## BARD1 (BRCA1 associated RING domain 1) in Chlorocebus sabaeus

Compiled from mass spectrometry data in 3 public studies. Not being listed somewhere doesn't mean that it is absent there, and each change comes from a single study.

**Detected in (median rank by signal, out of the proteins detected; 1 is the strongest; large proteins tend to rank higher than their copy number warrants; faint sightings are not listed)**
- Vero E6 cells: #2100 of 6100 (1 study)
- Vero E6 cells (Chlorocebus sabaeus with Severe acute respiratory syndrome coronavirus 2): #2700 of 5200 (2 studies, 2700 to 2800)
- COS-7 cells: #3900 of 7900 (1 study)